Saccharomyces cerevisiae YPR098C, Uncharacterized mitochondrial outer membrane protein YPR098C

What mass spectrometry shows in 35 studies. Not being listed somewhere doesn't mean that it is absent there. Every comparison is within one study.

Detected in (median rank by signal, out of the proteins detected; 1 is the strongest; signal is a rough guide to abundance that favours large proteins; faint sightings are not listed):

cultured cells  no. 1800 of 3800 (25 studies, middle half 1400 to 2300)

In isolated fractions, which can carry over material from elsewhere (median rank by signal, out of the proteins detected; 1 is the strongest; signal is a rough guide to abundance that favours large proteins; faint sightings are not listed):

cultured cells, mitochondria  no. 350 of 2600 (3 studies, 300 to 390)
cultured cells, ER membranes, Elo3 immunoisolation  no. 440 of 2100 (1 study)
cultured cells, ER membranes, Rtn1 immunoisolation  no. 470 of 2300 (1 study)
cultured cells, vacuoles  no. 490 of 2000 (1 study)

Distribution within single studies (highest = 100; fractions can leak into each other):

fractions of cultured cells: ER membranes, Rtn1 immunoisolation 100, carbonate-washed membranes 27, crude membranes 11, whole 7
fractions of cultured cells: 3,000 g pellet 100, 1,000 g pellet 72, 6,000 g pellet 48, 12,000 g pellet 16, down to 24,000 g pellet 16

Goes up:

tunicamycin (4 h) vs untreated, in wild-type Saccharomyces cerevisiae cells grown in SCD medium: 2× (n=4)
nitrogen limitation (C/N 50) vs carbon limitation, in Saccharomyces cerevisiae chemostat cultures at dilution rate 0.2 per hour: 1.6× (n=2)
ups1Δ vs wild type, in Saccharomyces cerevisiae cells grown in synthetic complete glucose medium: 1.6× (n=4)
2 h glycerol at 37°C vs glucose, wild type, in Saccharomyces cerevisiae BY4741 cells: 2.1× (n=4)
oleate vs glucose as carbon source, in whole cells of Saccharomyces cerevisiae strain BY4741: 2.2× (n=4)

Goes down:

Zeocin vs untreated, in wild-type cells, in chromatin fraction of alpha-factor G1-arrested Saccharomyces cerevisiae cells: 1.4× (n=3)

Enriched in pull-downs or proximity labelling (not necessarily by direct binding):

Hsp78-GFP pull-down vs control pull-down, in anti-GFP pull-downs from Saccharomyces cerevisiae cells grown in galactose medium: quantified only in WT Hsp78-GFP (n=4)
FLAG-Tom40(beta2-19) pull-down vs wild type with no FLAG-tagged bait, in anti-FLAG pull-downs from Saccharomyces cerevisiae YPH499 cells: 2× (n=3)
Psd1-His vs untagged wild type, in Psd1-His containing complexes from mitochondria of Saccharomyces cerevisiae: 9.1× (n=4)

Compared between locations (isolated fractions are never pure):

Elo3-isolated ER membranes vs whole cell lysate, in Saccharomyces cerevisiae cells expressing Elo3 bait grown in SCD complete medium: 14× higher (n=3)
Rtn1-isolated ER membranes vs whole cell lysate, in Saccharomyces cerevisiae cells expressing Rtn1 bait grown in SCD complete medium: 12× higher (n=3)